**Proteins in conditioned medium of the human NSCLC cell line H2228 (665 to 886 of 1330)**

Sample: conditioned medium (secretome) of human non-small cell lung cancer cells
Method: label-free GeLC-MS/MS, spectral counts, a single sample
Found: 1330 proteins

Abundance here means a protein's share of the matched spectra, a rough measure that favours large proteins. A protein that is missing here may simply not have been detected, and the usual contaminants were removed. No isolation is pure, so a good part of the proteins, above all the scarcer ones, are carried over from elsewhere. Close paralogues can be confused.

Rank	Symbol	Accession	Name	Amount (%)	Known location
665	RBM3	P98179	RNA-binding protein 3	0.036	nucleus and cytoplasm
666	LMAN2	Q12907	Vesicular integral-membrane protein VIP36	0.036	endoplasmic reticulum and Golgi
667	APRT	P07741	Adenine phosphoribosyltransferase	0.036	cytoplasm
668	GNB1	P62873	Guanine nucleotide-binding protein G(I)/G(S)/G(T) subunit beta-1	0.036	
669	PDCD5	O14737	Programmed cell death protein 5	0.036	
670	PPIL3	Q9H2H8	Peptidyl-prolyl cis-trans isomerase-like 3	0.036	
671	HEBP1	Q9NRV9	Heme-binding protein 1	0.036	cytoplasm
672	RALB	P11234	Ras-related protein Ral-B	0.036	cell membrane and midbody
673	RANBP1	P43487	Ran-specific GTPase-activating protein	0.036	
674	PSMB9	P28065	Proteasome subunit beta type-9	0.036	cytoplasm and nucleus
675	PSPH	P78330	Phosphoserine phosphatase	0.036	cytoplasm and cytosol
676	NHERF1	O14745	Na(+)/H(+) exchange regulatory cofactor NHE-RF1	0.036	cytoplasm and apical cell membrane
677	AK1	P00568	Adenylate kinase isoenzyme 1	0.036	cytoplasm
678	ESD	P10768	S-formylglutathione hydrolase	0.036	cytoplasm and cytoplasmic vesicle
679	PRNP	P04156	Major prion protein	0.036	cell membrane and Golgi
680	TPD52L2	O43399	Tumor protein D54	0.036	
681	RPL30	P62888	Large ribosomal subunit protein eL30	0.036	cytoplasm
682	ALYREF	Q86V81	THO complex subunit 4	0.036	nucleus and cytoplasm
683	RAB1A	P62820	Ras-related protein Rab-1A	0.036	Golgi and endoplasmic reticulum
684	DYNLL1	P63167	Dynein light chain 1, cytoplasmic	0.036	cytoplasm and cytoskeleton
685	MYDGF	Q969H8	Myeloid-derived growth factor	0.036	secreted and endoplasmic reticulum
686	PPIL1	Q9Y3C6	Peptidyl-prolyl cis-trans isomerase-like 1	0.036	nucleus
687	OLFML2A	Q68BL7	Olfactomedin-like protein 2A	0.036	secreted
688	HMGCS1	Q01581	Hydroxymethylglutaryl-CoA synthase, cytoplasmic	0.036	cytoplasm
689	ADAM15	Q13444	Disintegrin and metalloproteinase domain-containing protein 15	0.036	endomembrane system and cell junction
690	UCHL3	P15374	Ubiquitin carboxyl-terminal hydrolase isozyme L3	0.036	cytoplasm
691	C2	P06681	Complement C2	0.036	secreted and cell surface
692	GCNT1	Q02742	Beta-1,3-galactosyl-O-glycosyl-glycoprotein beta-1,6-N-acetylglucosaminyltransferase	0.036	Golgi
693	CDA	P32320	Cytidine deaminase	0.036	
694	RAB7A	P51149	Ras-related protein Rab-7a	0.036	cytoplasmic vesicle and phagosome membrane
695	MAPK1	P28482	Mitogen-activated protein kinase 1	0.036	cytoplasm and cytoskeleton
696	GAA	P10253	Lysosomal alpha-glucosidase	0.036	lysosome
697	RAD23B	P54727	UV excision repair protein RAD23 homolog B	0.036	nucleus and cytoplasm
698	TXNL1	O43396	Thioredoxin-like protein 1	0.036	cytoplasm and nucleus
699	TPP2	P29144	Tripeptidyl-peptidase 2	0.036	cytoplasm and nucleus
700	PEPD	P12955	Xaa-Pro dipeptidase	0.036	
701	DNAJC9	Q8WXX5	DnaJ homolog subfamily C member 9	0.036	nucleus and cytoplasm
702	ASS1	P00966	Argininosuccinate synthase	0.036	cytoplasm and cytosol
703	RO60	P10155	RNA-binding protein RO60	0.036	cytoplasm
704	RUVBL2	Q9Y230	RuvB-like 2	0.036	nucleus and nucleoplasm
705	CHST14	Q8NCH0	Carbohydrate sulfotransferase 14	0.036	Golgi
706	GLA	P06280	Alpha-galactosidase A	0.036	lysosome
707	PITPNB	P48739	Phosphatidylinositol transfer protein beta isoform	0.036	Golgi and endoplasmic reticulum
708	GALNS	P34059	N-acetylgalactosamine-6-sulfatase	0.036	lysosome
709	CRTAP	O75718	Cartilage-associated protein	0.036	secreted and extracellular space
710	SEC23A	Q15436	Protein transport protein Sec23A	0.036	cytoplasmic vesicle and copii-coated vesicle membrane
711	TIPRL	O75663	TIP41-like protein	0.036	cytoplasm
712	MINPP1	Q9UNW1	Multiple inositol polyphosphate phosphatase 1	0.036	endoplasmic reticulum and secreted
713	VPS26A	O75436	Vacuolar protein sorting-associated protein 26A	0.036	cytoplasm and endosome membrane
714	GDI1	P31150	Rab GDP dissociation inhibitor alpha	0.032	cytoplasm and Golgi
715	CDH11	P55287	Cadherin-11	0.032	cell membrane
716	SF3A1	Q15459	Splicing factor 3A subunit 1	0.032	nucleus
717	ATP6AP1	Q15904	V-type proton ATPase subunit S1	0.032	endoplasmic reticulum and cytoplasmic vesicle
718	PCDH1	Q08174	Protocadherin-1	0.032	cell junction and cell membrane
719	SORD	Q00796	Sorbitol dehydrogenase	0.032	mitochondrion and cell projection
720	SOD1	P00441	Superoxide dismutase [Cu-Zn]	0.032	cytoplasm and nucleus
721	EHD1	Q9H4M9	EH domain-containing protein 1	0.032	recycling endosome membrane and early endosome membrane
722	PAFAH1B1	P43034	Platelet-activating factor acetylhydrolase IB subunit beta	0.032	cytoplasm and cytoskeleton
723	SNRPB	P14678	Small nuclear ribonucleoprotein-associated proteins B and B'	0.032	cytoplasm and cytosol
724	GNPDA1	P46926	Glucosamine-6-phosphate deaminase 1	0.032	cytoplasm
725	NEO1	Q92859	Neogenin	0.032	cell membrane
726	SNRPD2	P62316	Small nuclear ribonucleoprotein Sm D2	0.032	cytoplasm and cytosol
727	BTF3	P20290	Transcription factor BTF3	0.032	cytoplasm and nucleus
728	RPS19	P39019	Small ribosomal subunit protein eS19	0.032	cytoplasm and nucleus
729	UFC1	Q9Y3C8	Ubiquitin-fold modifier-conjugating enzyme 1	0.032	
730	PSMD12	O00232	26S proteasome non-ATPase regulatory subunit 12	0.032	
731	RAB2A	P61019	Ras-related protein Rab-2A	0.032	endoplasmic reticulum and melanosome
732	LRRFIP1	Q32MZ4	Leucine-rich repeat flightless-interacting protein 1	0.032	nucleus and cytoplasm
733	ADI1	Q9BV57	Acireductone dioxygenase	0.032	cytoplasm and nucleus
734	JPT2	Q9H910	Jupiter microtubule associated homolog 2	0.032	cytoplasm and nucleus
735	DCPS	Q96C86	m7GpppX diphosphatase	0.032	cytoplasm and nucleus
736	BASP1	P80723	Brain acid soluble protein 1	0.032	cell membrane and cell projection
737	GSPT1	P15170	Eukaryotic peptide chain release factor GTP-binding subunit ERF3A	0.032	
738	FGFBP1	Q14512	Fibroblast growth factor-binding protein 1	0.032	secreted and extracellular space
739	PSMB4	P28070	Proteasome subunit beta type-4	0.032	cytoplasm and nucleus
740	JPT1	Q9UK76	Jupiter microtubule associated homolog 1	0.032	nucleus and cytoplasm
741	CLTA	P09496	Clathrin light chain A	0.032	cytoplasmic vesicle membrane and membrane
742	ALDH9A1	P49189	4-trimethylaminobutyraldehyde dehydrogenase	0.032	cytoplasm and cytosol
743	SMC1A	Q14683	Structural maintenance of chromosomes protein 1A	0.032	nucleus and chromosome
744	PPP6C	O00743	Serine/threonine-protein phosphatase 6 catalytic subunit	0.032	mitochondrion and cytoplasm
745	ARPC4	P59998	Actin-related protein 2/3 complex subunit 4	0.032	cytoplasm and cytoskeleton
746	COPE	O14579	Coatomer subunit epsilon	0.032	cytoplasm and Golgi
747	ALDOC	P09972	Fructose-bisphosphate aldolase C	0.032	
748	SMC3	Q9UQE7	Structural maintenance of chromosomes protein 3	0.032	nucleus and chromosome
749	SCPEP1	Q9HB40	Retinoid-inducible serine carboxypeptidase	0.032	secreted
750	QDPR	P09417	Dihydropteridine reductase	0.032	
751	MIF	P14174	Macrophage migration inhibitory factor	0.032	secreted and cytoplasm
752	LTBP3	Q9NS15	Latent-transforming growth factor beta-binding protein 3	0.032	secreted and extracellular space
753	RSU1	Q15404	Ras suppressor protein 1	0.032	
754	EGFR	P00533	Epidermal growth factor receptor	0.032	cell membrane and endoplasmic reticulum
755	FNTA	P49354	Protein farnesyltransferase/geranylgeranyltransferase type-1 subunit alpha	0.032	
756	GLTP	Q9NZD2	Glycolipid transfer protein	0.032	cytoplasm
757	SBDS	Q9Y3A5	Ribosome maturation protein SBDS	0.032	cytoplasm and nucleus
758	AASDHPPT	Q9NRN7	L-aminoadipate-semialdehyde dehydrogenase-phosphopantetheinyl transferase	0.032	cytoplasm and cytosol
759	TRIM28	Q13263	Transcription intermediary factor 1-beta	0.032	nucleus
760	UAP1	Q16222	UDP-N-acetylhexosamine pyrophosphorylase	0.032	cytoplasm and cytosol
761	HYOU1	Q9Y4L1	Hypoxia up-regulated protein 1	0.032	endoplasmic reticulum
762	FHL2	Q14192	Four and a half LIM domains protein 2	0.032	cytoplasm and nucleus
763	RTRAF	Q9Y224	RNA transcription, translation and transport factor protein	0.032	nucleus and cytoplasm
764	CHMP1A	Q9HD42	Charged multivesicular body protein 1a	0.032	cytoplasm and endosome membrane
765	RNASE1	P07998	Ribonuclease pancreatic	0.032	secreted
766	PROS1	P07225	Vitamin K-dependent protein S	0.032	secreted
767	GM2A	P17900	Ganglioside GM2 activator	0.032	lysosome
768	PRDX5	P30044	Peroxiredoxin-5, mitochondrial	0.032	mitochondrion and cytoplasm
769	ISG15	P05161	Ubiquitin-like protein ISG15	0.032	cytoplasm and secreted
770	PGP	A6NDG6	Glycerol-3-phosphate phosphatase	0.032	
771	RPS5	P46782	Small ribosomal subunit protein uS7	0.032	cytoplasm and nucleus
772	PAFAH1B3	Q15102	Platelet-activating factor acetylhydrolase IB subunit alpha1	0.028	cytoplasm
773	PSMD1	Q99460	26S proteasome non-ATPase regulatory subunit 1	0.028	
774	TMPO	P42167	Lamina-associated polypeptide 2, isoforms beta/gamma	0.028	nucleus and cytoplasm
775	S100A13	Q99584	Protein S100-A13	0.028	cytoplasm and secreted
776	EIF4A2	Q14240	Eukaryotic initiation factor 4A-II	0.028	
777	ERP44	Q9BS26	Endoplasmic reticulum resident protein 44	0.028	endoplasmic reticulum
778	VAPA	Q9P0L0	Vesicle-associated membrane protein-associated protein A	0.028	endoplasmic reticulum and cell membrane
779	CYCS	P99999	Cytochrome c	0.028	mitochondrion
780	GGCT	O75223	Gamma-glutamylcyclotransferase	0.028	
781	VIT	Q6UXI7	Vitrin	0.028	secreted and extracellular space
782	RBM8A	Q9Y5S9	RNA-binding protein 8A	0.028	nucleus and cytoplasm
783	PPP3CA	Q08209	Protein phosphatase 3 catalytic subunit alpha	0.028	cytoplasm and cell membrane
784	ACP1	P24666	Low molecular weight phosphotyrosine protein phosphatase	0.028	cytoplasm
785	ANP32E	Q9BTT0	Acidic leucine-rich nuclear phosphoprotein 32 family member E	0.028	cytoplasm and nucleus
786	QPRT	Q15274	Nicotinate-nucleotide pyrophosphorylase [carboxylating]	0.028	
787	CAVIN1	Q6NZI2	Caveolae-associated protein 1	0.028	membrane and caveola
788	RPS28	P62857	Small ribosomal subunit protein eS28	0.028	cytoplasm and cytosol
789	CANT1	Q8WVQ1	Soluble calcium-activated nucleotidase 1	0.028	endoplasmic reticulum and Golgi
790	BZW1	Q7L1Q6	eIF5-mimic protein 2	0.028	
791	GNPNAT1	Q96EK6	Glucosamine 6-phosphate N-acetyltransferase	0.028	Golgi and endosome membrane
792	CAPNS1	P04632	Calpain small subunit 1	0.028	cytoplasm and cell membrane
793	RPL5	P46777	Large ribosomal subunit protein uL18	0.028	cytoplasm and nucleus
794	EIF1AX	P47813	Eukaryotic translation initiation factor 1A, X-chromosomal	0.028	cytoplasm
795	HINT1	P49773	Adenosine 5'-monophosphoramidase HINT1	0.028	cytoplasm and nucleus
796	DENR	O43583	Density-regulated protein	0.028	cytoplasm
797	SNRNP200	O75643	U5 small nuclear ribonucleoprotein 200 kDa helicase	0.028	nucleus
798	AIMP2	Q13155	Aminoacyl tRNA synthase complex-interacting multifunctional protein 2	0.028	cytoplasm and cytosol
799	SRP14	P37108	Signal recognition particle 14 kDa protein	0.028	cytoplasm
800	EEF1E1	O43324	Eukaryotic translation elongation factor 1 epsilon-1	0.028	cytoplasm and cytosol
801	UBR4	Q5T4S7	E3 ubiquitin-protein ligase UBR4	0.028	cytoplasm and cytoskeleton
802	PFKP	Q01813	ATP-dependent 6-phosphofructokinase, platelet type	0.028	cytoplasm
803	NRP1	O14786	Neuropilin-1	0.028	secreted and mitochondrion
804	SKP1	P63208	S-phase kinase-associated protein 1	0.028	
805	SEMA4B	Q9NPR2	Semaphorin-4B	0.028	membrane
806	BROX	Q5VW32	BRO1 domain-containing protein BROX	0.028	nucleus
807	KPNA4	O00629	Importin subunit alpha-3	0.028	cytoplasm and nucleus
808	EIF2B1	Q14232	Translation initiation factor eIF2B subunit alpha	0.028	cytoplasm and cytosol
809	CRIM1	Q9NZV1	Cysteine-rich motor neuron 1 protein	0.028	secreted and cell membrane
810	ITGA6	P23229	Integrin alpha-6	0.028	cell membrane
811	IFI35	P80217	Interferon-induced 35 kDa protein	0.028	cytoplasm and nucleus
812	TSNAX	Q99598	Translin-associated protein X	0.028	cytoplasm and perinuclear region
813	RPS17	P08708	Small ribosomal subunit protein eS17	0.028	cytoplasm and nucleus
814	UBE2V1	Q13404	Ubiquitin-conjugating enzyme E2 variant 1	0.028	nucleus
815	RPS27	P42677	Small ribosomal subunit protein eS27	0.028	cytoplasm and nucleus
816	TBL1XR1	Q9BZK7	F-box-like/WD repeat-containing protein TBL1XR1	0.028	nucleus
817	COL6A2	P12110	Collagen alpha-2(VI) chain	0.028	secreted and extracellular space
818	CBX5	P45973	Chromobox protein homolog 5	0.028	nucleus and chromosome
819	EIF3H	O15372	Eukaryotic translation initiation factor 3 subunit H	0.028	cytoplasm
820	PBDC1	Q9BVG4	Protein PBDC1	0.028	
821	GDF15	Q99988	Growth/differentiation factor 15	0.028	secreted
822	EIF3J	O75822	Eukaryotic translation initiation factor 3 subunit J	0.028	cytoplasm
823	PLA2G15	Q8NCC3	Lysosomal phospholipase A and acyltransferase	0.028	lysosome and secreted
824	RBBP4	Q09028	Histone-binding protein RBBP4	0.028	nucleus and chromosome
825	TCEA1	P23193	Transcription elongation factor A protein 1	0.028	nucleus
826	NT5DC1	Q5TFE4	5'-nucleotidase domain-containing protein 1	0.028	
827	CFL2	Q9Y281	Cofilin-2	0.028	nucleus and cytoplasm
828	FKBP1A	P62942	Peptidyl-prolyl cis-trans isomerase FKBP1A	0.028	cytoplasm and cytosol
829	PDCD10	Q9BUL8	Programmed cell death protein 10	0.028	cytoplasm and Golgi
830	TOR1B	O14657	Torsin-1B	0.028	endoplasmic reticulum and nucleus
831	HNRNPM	P52272	Heterogeneous nuclear ribonucleoprotein M	0.028	nucleus and nucleolus
832	TK1	P04183	Thymidine kinase, cytosolic	0.028	cytoplasm
833	DDAH2	O95865	Putative hydrolase DDAH2	0.028	cytoplasm and mitochondrion
834	CARHSP1	Q9Y2V2	Calcium-regulated heat-stable protein 1	0.028	cytoplasm and p-body
835	MAT2B	Q9NZL9	Methionine adenosyltransferase 2 subunit beta	0.028	
836	GPX3	P22352	Glutathione peroxidase 3	0.028	secreted
837	MOB1A	Q9H8S9	MOB kinase activator 1A	0.028	
838	CORO1B	Q9BR76	Coronin-1B	0.028	cytoplasm and cytoskeleton
839	TATDN1	Q6P1N9	Deoxyribonuclease TATDN1	0.028	nucleus
840	POFUT1	Q9H488	GDP-fucose protein O-fucosyltransferase 1	0.028	endoplasmic reticulum
841	SRI	P30626	Sorcin	0.028	cytoplasm and sarcoplasmic reticulum membrane
842	SF3B5	Q9BWJ5	Splicing factor 3B subunit 5	0.028	nucleus
843	CDH3	P22223	Cadherin-3	0.028	cell membrane
844	TAF15	Q92804	TATA-binding protein-associated factor 2N	0.024	nucleus and cytoplasm
845	PCOLCE2	Q9UKZ9	Procollagen C-endopeptidase enhancer 2	0.024	secreted
846	CCDC25	Q86WR0	Coiled-coil domain-containing protein 25	0.024	cell membrane and endomembrane system
847	ABCE1	P61221	ATP-binding cassette sub-family E member 1	0.024	cytoplasm and mitochondrion
848	EIF4A3	P38919	Eukaryotic initiation factor 4A-III	0.024	nucleus and cytoplasm
849	AP2A1	O95782	AP-2 complex subunit alpha-1	0.024	cell membrane and membrane
850	TPR	P12270	Nucleoprotein TPR	0.024	nucleus and nuclear pore complex
851	ANXA3	P12429	Annexin A3	0.024	
852	RPS15A	P62244	Small ribosomal subunit protein uS8	0.024	cytoplasm and nucleus
853	EIF4B	P23588	Eukaryotic translation initiation factor 4B	0.024	
854	CDV3	Q9UKY7	Protein CDV3 homolog	0.024	cytoplasm
855	DPP4	P27487	Dipeptidyl peptidase 4	0.024	secreted and cell membrane
856	ITGB4	P16144	Integrin beta-4	0.024	cell membrane and cell junction
857	NUDT1	P36639	Oxidized purine nucleoside triphosphate hydrolase	0.024	cytoplasm and cytosol
858	SERPINB9	P50453	Serpin B9	0.024	cytoplasm
859	PTGFRN	Q9P2B2	Prostaglandin F2 receptor negative regulator	0.024	endoplasmic reticulum and Golgi
860	PDAP1	Q13442	28 kDa heat- and acid-stable phosphoprotein	0.024	
861	RAP1GDS1	P52306	Rap1 GTPase-GDP dissociation stimulator 1	0.024	cytoplasm and cytosol
862	F11R	Q9Y624	Junctional adhesion molecule A	0.024	cell junction and tight junction
863	USP5	P45974	Ubiquitin carboxyl-terminal hydrolase 5	0.024	cytoplasm and stress granule
864	UBL5	Q9BZL1	Ubiquitin-like protein 5	0.024	cytoplasm and nucleus
865	BLMH	Q13867	Bleomycin hydrolase	0.024	cytoplasm and cytoplasmic granule
866	UPP1	Q16831	Uridine phosphorylase 1	0.024	
867	MDK	P21741	Midkine	0.024	secreted
868	RAB5C	P51148	Ras-related protein Rab-5C	0.024	cell membrane and early endosome membrane
869	EDN1	P05305	Endothelin-1	0.024	secreted
870	RAB14	P61106	Ras-related protein Rab-14	0.024	recycling endosome and early endosome membrane
871	BOLA2	Q9H3K6	BolA-like protein 2	0.024	cytoplasm and nucleus
872	PSMC4	P43686	26S proteasome regulatory subunit 6B	0.024	cytoplasm and nucleus
873	BUB3	O43684	Mitotic checkpoint protein BUB3	0.024	nucleus and chromosome
874	PUF60	Q9UHX1	Poly(U)-binding-splicing factor PUF60	0.024	nucleus
875	PVR	P15151	Poliovirus receptor	0.024	cell membrane and secreted
876	NUMA1	Q14980	Nuclear mitotic apparatus protein 1	0.024	nucleus and nucleoplasm
877	PRDX3	P30048	Thioredoxin-dependent peroxide reductase, mitochondrial	0.024	mitochondrion and cytoplasm
878	STOM	P27105	Stomatin	0.024	cell membrane and cytoplasm
879	DCUN1D1	Q96GG9	DCN1-like protein 1	0.024	nucleus and cytoplasm
880	GPC4	O75487	Glypican-4	0.024	cell membrane and secreted
881	ACOT7	O00154	Cytosolic acyl coenzyme A thioester hydrolase	0.024	cytoplasm and cytosol
882	MUC4	Q99102	Mucin-4	0.024	cell membrane and secreted
883	MCM4	P33991	DNA replication licensing factor MCM4	0.024	nucleus and chromosome
884	BAX	Q07812	Apoptosis regulator BAX	0.024	mitochondrion and cytoplasm
885	SIL1	Q9H173	Nucleotide exchange factor SIL1	0.024	endoplasmic reticulum
886	PSMB6	P28072	Proteasome subunit beta type-6	0.024	cytoplasm and nucleus